**PF3D7_0929900 (Uncharacterized protein), Plasmodium falciparum**

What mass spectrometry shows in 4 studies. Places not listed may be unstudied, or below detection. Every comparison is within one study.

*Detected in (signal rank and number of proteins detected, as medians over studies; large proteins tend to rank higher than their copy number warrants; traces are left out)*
- cultured cells (Plasmodium falciparum with Homo sapiens)  rank 1700 of 2500 (1 study)
- gametocytes  rank 2300 of 4300 (1 study)
- cultured cells  rank 2400 of 3800 (2 studies)
- asexual blood stage (Plasmodium falciparum with Homo sapiens)  rank 3600 of 5900 (1 study)